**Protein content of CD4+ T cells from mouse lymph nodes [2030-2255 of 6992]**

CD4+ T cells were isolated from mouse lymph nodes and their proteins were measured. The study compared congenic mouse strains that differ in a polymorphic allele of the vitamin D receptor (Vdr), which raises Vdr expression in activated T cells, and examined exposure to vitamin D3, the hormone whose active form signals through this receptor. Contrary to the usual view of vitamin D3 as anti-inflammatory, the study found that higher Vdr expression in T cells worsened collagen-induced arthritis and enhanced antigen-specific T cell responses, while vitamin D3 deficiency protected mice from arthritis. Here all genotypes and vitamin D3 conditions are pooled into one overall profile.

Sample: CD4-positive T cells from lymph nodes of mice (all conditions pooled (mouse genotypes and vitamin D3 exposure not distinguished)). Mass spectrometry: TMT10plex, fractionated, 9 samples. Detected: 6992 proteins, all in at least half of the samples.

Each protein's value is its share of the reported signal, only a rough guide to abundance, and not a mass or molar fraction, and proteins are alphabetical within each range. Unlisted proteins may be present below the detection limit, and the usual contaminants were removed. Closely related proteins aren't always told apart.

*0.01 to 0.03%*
{"gene": "Aak1", "name": "AP2-associated protein kinase 1"}
{"gene": "Abcb7", "name": "Iron-sulfur clusters transporter ABCB7, mitochondrial"}
{"gene": "Acap2", "name": "Arf-GAP with coiled-coil, ANK repeat and PH domain-containing protein 2"}
{"gene": "Add1", "name": "Alpha-adducin"}
{"gene": "Adgre5", "name": "Adhesion G protein-coupled receptor E5"}
{"gene": "Agpat3", "name": "1-acyl-sn-glycerol-3-phosphate acyltransferase gamma"}
{"gene": "Aimp2", "name": "Aminoacyl tRNA synthase complex-interacting multifunctional protein 2"}
{"gene": "Ak4", "name": "Adenylate kinase 4, mitochondrial"}
{"gene": "Alcam", "name": "CD166 antigen"}
{"gene": "Aprt", "name": "Adenine phosphoribosyltransferase"}
{"gene": "Arhgap15", "name": "Rho GTPase-activating protein 15"}
{"gene": "Arid2", "name": "AT-rich interactive domain-containing protein 2"}
{"gene": "Arpc1a", "name": "Actin-related protein 2/3 complex subunit 1A"}
{"gene": "Asrgl1", "name": "Isoaspartyl peptidase/L-asparaginase"}
{"gene": "Atad2b", "name": "ATPase family, AAA domain containing 2B"}
{"gene": "Atp11b", "name": "Phospholipid-transporting ATPase IF"}
{"gene": "Atp5f1e", "name": "ATP synthase F(1) complex subunit epsilon, mitochondrial"}
{"gene": "Atp6v1e1", "name": "V-type proton ATPase subunit E 1"}
{"gene": "Atxn10", "name": "Ataxin-10"}
{"gene": "Atxn2", "name": "Ataxin-2"}
{"gene": "Babam2", "name": "BRISC and BRCA1-A complex member 2"}
{"gene": "Bcap29", "name": "B-cell receptor-associated protein 29"}
{"gene": "Bysl", "name": "Bystin"}
{"gene": "Cbl", "name": "E3 ubiquitin-protein ligase CBL"}
{"gene": "Ccdc22", "name": "Coiled-coil domain-containing protein 22"}
{"gene": "Cd74", "name": "H-2 class II histocompatibility antigen gamma chain"}
{"gene": "Cdca2", "name": "Cell division cycle-associated protein 2"}
{"gene": "Cdca8", "name": "Borealin"}
{"gene": "Cdk13", "name": "Cyclin-dependent kinase 13"}
{"gene": "Cdk6", "name": "Cyclin-dependent kinase 6"}
{"gene": "Champ1", "name": "Chromosome alignment-maintaining phosphoprotein 1"}
{"gene": "Cisd1", "name": "CDGSH iron-sulfur domain-containing protein 1"}
{"gene": "Cmpk1", "name": "UMP-CMP kinase"}
{"gene": "Cog4", "name": "Conserved oligomeric Golgi complex subunit 4"}
{"gene": "Cog7", "name": "Conserved oligomeric Golgi complex subunit 7"}
{"gene": "Cops7a", "name": "COP9 signalosome complex subunit 7a"}
{"gene": "Cpox", "name": "Oxygen-dependent coproporphyrinogen-III oxidase, mitochondrial"}
{"gene": "Cwf19l1", "name": "CWF19-like protein 1"}
{"gene": "Dars2", "name": "Aspartate--tRNA ligase, mitochondrial"}
{"gene": "Dbr1", "name": "Lariat debranching enzyme"}
{"gene": "Dcaf8", "name": "DDB1- and CUL4-associated factor 8"}
{"gene": "Decr1", "name": "2,4-dienoyl-CoA reductase [(3E)-enoyl-CoA-producing], mitochondrial"}
{"gene": "Denr", "name": "Density-regulated protein"}
{"gene": "Dgkz", "name": "Diacylglycerol kinase zeta"}
{"gene": "Dlgap5", "name": "Disks large-associated protein 5"}
{"gene": "Dnajc11", "name": "DnaJ homolog subfamily C member 11"}
{"gene": "Ect2", "name": "Protein ECT2"}
{"gene": "Eef1akmt2", "name": "EEF1A lysine methyltransferase 2"}
{"gene": "Egln1", "name": "Egl nine homolog 1"}
{"gene": "Ehmt1", "name": "Histone-lysine N-methyltransferase EHMT1"}
{"gene": "Eif2b5", "name": "Translation initiation factor eIF2B subunit epsilon"}
{"gene": "Eloc", "name": "Elongin-C"}
{"gene": "Eml2", "name": "Echinoderm microtubule-associated protein-like 2"}
{"gene": "Erlin2", "name": "Erlin-2"}
{"gene": "Exoc1", "name": "Exocyst complex component 1"}
{"gene": "Exosc8", "name": "Exosome complex component RRP43"}
{"gene": "Faf1", "name": "FAS-associated factor 1"}
{"gene": "Fam111a", "name": "Serine protease FAM111A"}
{"gene": "Fam3c", "name": "Protein FAM3C"}
{"gene": "Far1", "name": "Fatty acyl-CoA reductase 1"}
{"gene": "Farp1", "name": "FERM, ARHGEF and pleckstrin domain-containing protein 1"}
{"gene": "Fnbp4", "name": "Formin-binding protein 4"}
{"gene": "Foxp1", "name": "Forkhead box protein P1"}
{"gene": "Gatd3", "name": "Glutamine amidotransferase-like class 1 domain-containing protein 3, mitochondrial"}
{"gene": "Gemin4", "name": "Gem (Nuclear organelle) associated protein 4"}
{"gene": "Gfus", "name": "GDP-L-fucose synthase"}
{"gene": "Gltp", "name": "Glycolipid transfer protein"}
{"gene": "Gm6793", "name": "Heterogeneous nuclear ribonucleoprotein A3"}
{"gene": "Gmpr2", "name": "GMP reductase 2"}
{"gene": "Gorasp2", "name": "Golgi reassembly-stacking protein 2"}
{"gene": "Grap2", "name": "GRB2-related adaptor protein 2"}
{"gene": "Grhpr", "name": "Glyoxylate reductase/hydroxypyruvate reductase"}
{"gene": "Gtf2b", "name": "Transcription initiation factor IIB"}
{"gene": "Gtf3c4", "name": "General transcription factor 3C polypeptide 4"}
{"gene": "Gtf3c5", "name": "General transcription factor 3C polypeptide 5"}
{"gene": "Haus6", "name": "HAUS augmin-like complex, subunit 6"}
{"gene": "Hbs1l", "name": "HBS1-like protein"}
{"gene": "Heatr5b", "name": "HEAT repeat-containing protein 5B"}
{"gene": "Hip1r", "name": "Huntingtin-interacting protein 1-related protein"}
{"gene": "Hmbs", "name": "Porphobilinogen deaminase"}
{"gene": "Hmga1", "name": "High mobility group protein HMG-I/HMG-Y"}
{"gene": "Hnrnph2", "name": "Heterogeneous nuclear ribonucleoprotein H2"}
{"gene": "Ibtk", "name": "Inhibitor of Bruton tyrosine kinase"}
{"gene": "Idh1", "name": "Isocitrate dehydrogenase [NADP] cytoplasmic"}
{"gene": "Il2ra", "name": "Interleukin-2 receptor subunit alpha"}
{"gene": "Impdh1", "name": "Inosine-5'-monophosphate dehydrogenase 1"}
{"gene": "Ints12", "name": "Integrator complex subunit 12"}
{"gene": "Ints9", "name": "Integrator complex subunit 9"}
{"gene": "Irf2bp1", "name": "Interferon regulatory factor 2-binding protein 1"}
{"gene": "Itga6", "name": "Integrin alpha-6"}
{"gene": "Itpa", "name": "Inosine triphosphate pyrophosphatase"}
{"gene": "Kif13b", "name": "Kinesin-like protein"}
{"gene": "Kif20a", "name": "Kinesin-like protein KIF20A"}
{"gene": "Klhdc4", "name": "Kelch domain-containing protein 4"}
{"gene": "Lactb", "name": "Serine beta-lactamase-like protein LACTB, mitochondrial"}
{"gene": "Lactb2", "name": "Endoribonuclease LACTB2"}
{"gene": "Lag3", "name": "Lymphocyte activation gene 3 protein"}
{"gene": "Lrch1", "name": "Leucine-rich repeat and calponin homology domain-containing protein 1"}
{"gene": "Lrpap1", "name": "Alpha-2-macroglobulin receptor-associated protein"}
{"gene": "Lsm14b", "name": "Protein LSM14 homolog B"}
{"gene": "M6pr", "name": "Cation-dependent mannose-6-phosphate receptor"}
{"gene": "Map2k4", "name": "Dual specificity mitogen-activated protein kinase kinase 4"}
{"gene": "Micu1", "name": "Calcium uptake protein 1, mitochondrial"}
{"gene": "Mrpl41", "name": "Large ribosomal subunit protein mL41"}
{"gene": "Mrps15", "name": "Small ribosomal subunit protein uS15m"}
{"gene": "Mrps23", "name": "Small ribosomal subunit protein mS23"}
{"gene": "Mrps5", "name": "Small ribosomal subunit protein uS5m"}
{"gene": "Msh3", "name": "DNA mismatch repair protein Msh3"}
{"gene": "Mtch2", "name": "Mitochondrial carrier homolog 2"}
{"gene": "Naa35", "name": "N-alpha-acetyltransferase 35, NatC auxiliary subunit"}
{"gene": "Nab2", "name": "NGFI-A-binding protein 2"}
{"gene": "Ndufv2", "name": "NADH dehydrogenase [ubiquinone] flavoprotein 2, mitochondrial"}
{"gene": "Nelfcd", "name": "Negative elongation factor D"}
{"gene": "Ngly1", "name": "Peptide-N(4)-(N-acetyl-beta-glucosaminyl)asparagine amidase"}
{"gene": "Nhlrc2", "name": "NHL repeat-containing protein 2"}
{"gene": "Nifk", "name": "MKI67 FHA domain-interacting nucleolar phosphoprotein"}
{"gene": "Nle1", "name": "Notchless protein homolog 1"}
{"gene": "Noc2l", "name": "Nucleolar complex protein 2 homolog"}
{"gene": "Nop16", "name": "Nucleolar protein 16"}
{"gene": "Nt5c", "name": "5'(3')-deoxyribonucleotidase, cytosolic type"}
{"gene": "Nup35", "name": "Nucleoporin NUP35"}
{"gene": "Nup37", "name": "Nucleoporin Nup37"}
{"gene": "Orc1", "name": "Origin recognition complex subunit 1"}
{"gene": "Orc5", "name": "Origin recognition complex subunit 5"}
{"gene": "Osgep", "name": "tRNA N6-adenosine threonylcarbamoyltransferase"}
{"gene": "Pacsin1", "name": "Protein kinase C and casein kinase substrate in neurons protein 1"}
{"gene": "Pafah1b3", "name": "Platelet-activating factor acetylhydrolase IB subunit alpha1"}
{"gene": "Pbk", "name": "Lymphokine-activated killer T-cell-originated protein kinase"}
{"gene": "Pcyt2", "name": "Ethanolamine-phosphate cytidylyltransferase"}
{"gene": "Pdcd6", "name": "Programmed cell death protein 6"}
{"gene": "Pepd", "name": "Xaa-Pro dipeptidase"}
{"gene": "Pfkfb3", "name": "6-phosphofructo-2-kinase/fructose-2, 6-biphosphatase 3 splice variant 2"}
{"gene": "Pgam5", "name": "Serine/threonine-protein phosphatase PGAM5, mitochondrial"}
{"gene": "Plcl2", "name": "Inactive phospholipase C-like protein 2"}
{"gene": "Plek", "name": "Pleckstrin"}
{"gene": "Pogz", "name": "Pogo transposable element with ZNF domain"}
{"gene": "Polb", "name": "DNA polymerase beta"}
{"gene": "Poldip2", "name": "Polymerase delta-interacting protein 2"}
{"gene": "Ppfia1", "name": "Ppfia1 protein"}
{"gene": "Ppp2r5a", "name": "Serine/threonine-protein phosphatase 2A 56 kDa regulatory subunit alpha isoform"}
{"gene": "Prc1", "name": "Protein regulator of cytokinesis 1"}
{"gene": "Prpsap1", "name": "Phosphoribosyl pyrophosphate synthase-associated protein 1"}
{"gene": "Psmb5", "name": "Proteasome subunit beta type-5"}
{"gene": "Psme3ip1", "name": "PSME3-interacting protein"}
{"gene": "Psmg2", "name": "Proteasome assembly chaperone 2"}
{"gene": "Pura", "name": "Transcriptional activator protein Pur-alpha"}
{"gene": "Pus1", "name": "Pseudouridylate synthase 1 homolog"}
{"gene": "Q9D937", "name": "Uncharacterized protein C11orf98 homolog"}
{"gene": "Rars2", "name": "Probable arginine--tRNA ligase, mitochondrial"}
{"gene": "Rbm19", "name": "Probable RNA-binding protein 19"}
{"gene": "Rbm4", "name": "RNA-binding protein 4"}
{"gene": "Rcl1", "name": "RNA 3'-terminal phosphate cyclase-like protein"}
{"gene": "Rexo2", "name": "Oligoribonuclease, mitochondrial"}
{"gene": "Rfx1", "name": "MHC class II regulatory factor RFX1"}
{"gene": "Rgs10", "name": "Regulator of G-protein signaling 10"}
{"gene": "Ripk2", "name": "Receptor-interacting serine/threonine-protein kinase 2"}
{"gene": "Rnf113a2", "name": "Ring finger protein 113A2"}
{"gene": "Rnf7", "name": "RING-box protein 2"}
{"gene": "Rpa2", "name": "Replication protein A 32 kDa subunit"}
{"gene": "Rprd1b", "name": "Regulation of nuclear pre-mRNA domain-containing protein 1B"}
{"gene": "Rrp1", "name": "Ribosomal RNA processing protein 1 homolog A"}
{"gene": "Rtf2", "name": "Replication termination factor 2"}
{"gene": "Runx3", "name": "Runt-related transcription factor 3"}
{"gene": "Rwdd1", "name": "RWD domain-containing protein 1"}
{"gene": "Scpep1", "name": "Retinoid-inducible serine carboxypeptidase"}
{"gene": "Scrib", "name": "Protein scribble homolog"}
{"gene": "Scyl2", "name": "SCY1-like protein 2"}
{"gene": "Sde2", "name": "Splicing regulator SDE2"}
{"gene": "Sdf4", "name": "45 kDa calcium-binding protein"}
{"gene": "Sel1l", "name": "Protein sel-1 homolog 1"}
{"gene": "Sephs1", "name": "Selenide, water dikinase 1"}
{"gene": "Septin11", "name": "Septin-11"}
{"gene": "Serpinb6b", "name": "NK13"}
{"gene": "Sfxn1", "name": "Sideroflexin-1"}
{"gene": "Sgpl1", "name": "Sphingosine-1-phosphate lyase 1"}
{"gene": "Shcbp1", "name": "SHC SH2 domain-binding protein 1"}
{"gene": "Sipa1", "name": "Signal-induced proliferation-associated protein 1"}
{"gene": "Slc25a1", "name": "Tricarboxylate transport protein, mitochondrial"}
{"gene": "Slc4a1ap", "name": "Solute carrier family 4 (anion exchanger), member 1, adaptor protein"}
{"gene": "Slmap", "name": "Sarcolemmal membrane-associated protein"}
{"gene": "Smap", "name": "Small acidic protein"}
{"gene": "Srsf5", "name": "Serine/arginine-rich splicing factor 5"}
{"gene": "Sting1", "name": "Stimulator of interferon genes protein"}
{"gene": "Stt3b", "name": "Dolichyl-diphosphooligosaccharide--protein glycosyltransferase subunit STT3B"}
{"gene": "Stxbp2", "name": "Syntaxin-binding protein 2"}
{"gene": "Sumo1", "name": "Small ubiquitin-related modifier 1"}
{"gene": "Supv3l1", "name": "ATP-dependent RNA helicase SUPV3L1, mitochondrial"}
{"gene": "Taf1", "name": "Transcription initiation factor TFIID subunit 1"}
{"gene": "Tars2", "name": "Threonine--tRNA ligase, mitochondrial"}
{"gene": "Tbce", "name": "Tubulin-specific chaperone E"}
{"gene": "Tbl2", "name": "Transducin beta-like protein 2"}
{"gene": "Tbrg4", "name": "FAST kinase domain-containing protein 4"}
{"gene": "Tfg", "name": "TFG protein"}
{"gene": "Thoc3", "name": "THO complex subunit 3"}
{"gene": "Thy1", "name": "Thy-1 membrane glycoprotein"}
{"gene": "Tmed2", "name": "Transmembrane emp24 domain-containing protein 2"}
{"gene": "Trappc8", "name": ""}
{"gene": "Trim12c", "name": ""}
{"gene": "Trim56", "name": "E3 ubiquitin-protein ligase TRIM56"}
{"gene": "Tsg101", "name": "Tumor susceptibility gene 101 protein"}
{"gene": "Ttf2", "name": "Transcription termination factor 2"}
{"gene": "Tuba4a", "name": "Tubulin alpha-4A chain"}
{"gene": "Tyms", "name": "Thymidylate synthase"}
{"gene": "Uba3", "name": "NEDD8-activating enzyme E1 catalytic subunit"}
{"gene": "Ubash3b", "name": "Ubiquitin-associated and SH3 domain-containing protein B"}
{"gene": "Ube2k", "name": "Ubiquitin-conjugating enzyme E2 K"}
{"gene": "Ube2o", "name": "(E3-independent) E2 ubiquitin-conjugating enzyme UBE2O"}
{"gene": "Ube2v2", "name": "Ubiquitin-conjugating enzyme E2 variant 2"}
{"gene": "Ubxn1", "name": "UBX domain-containing protein 1"}
{"gene": "Ufc1", "name": "Ubiquitin-fold modifier-conjugating enzyme 1"}
{"gene": "Uhrf2", "name": "E3 ubiquitin-protein ligase UHRF2"}
{"gene": "Usp10", "name": "Ubiquitin carboxyl-terminal hydrolase 10"}
{"gene": "Usp48", "name": "Ubiquitin carboxyl-terminal hydrolase 48"}
{"gene": "Vps13c", "name": "Intermembrane lipid transfer protein VPS13C"}
{"gene": "Vps53", "name": "Vacuolar protein sorting-associated protein 53 homolog"}
{"gene": "Was", "name": "Actin nucleation-promoting factor WAS"}
{"gene": "Washc4", "name": "WASH complex subunit 4"}
{"gene": "Washc5", "name": "WASH complex subunit 5"}
{"gene": "Wdr44", "name": "WD repeat-containing protein 44"}
{"gene": "Ykt6", "name": "Synaptobrevin homolog YKT6"}
{"gene": "Zc3h4", "name": "Zinc finger CCCH domain-containing protein 4"}
{"gene": "Zc3h7b", "name": "Zinc finger CCCH type containing 7B"}
{"gene": "Zfc3h1", "name": "Zinc finger, C3H1-type containing"}
{"gene": "Znf800", "name": "Zinc finger protein 800"}
{"gene": "Znhit6", "name": "Box C/D snoRNA protein 1"}
{"gene": "Zw10", "name": "Centromere/kinetochore protein zw10 homolog"}